== tomm70a (Translocase of outer mitochondrial membrane 70 homolog A (S. cerevisiae)), Danio rerio ==

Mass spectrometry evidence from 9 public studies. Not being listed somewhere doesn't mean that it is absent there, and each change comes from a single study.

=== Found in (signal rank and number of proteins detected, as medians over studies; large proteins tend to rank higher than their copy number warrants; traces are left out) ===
- sperm: no. 400 of 4700 (1 study)
- atrium: no. 630 of 5300 (1 study)
- ventricle: no. 620 of 5000 (1 study)
- PAC2 cells: no. 1000 of 6400 (1 study)
- eye: no. 750 of 2700 (1 study)
- larva: no. 950 of 3700 (2 studies, 700 to 1200)
- heart: no. 710 of 1200 (1 study)
- larval trunk: no. 2000 of 5700 (1 study)
- endothelial cells: no. 1300 of 2000 (1 study)

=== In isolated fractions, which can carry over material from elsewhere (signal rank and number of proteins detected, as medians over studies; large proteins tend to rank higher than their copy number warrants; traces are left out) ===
- retina photoreceptors, outer segments: no. 110 of 1000 (1 study)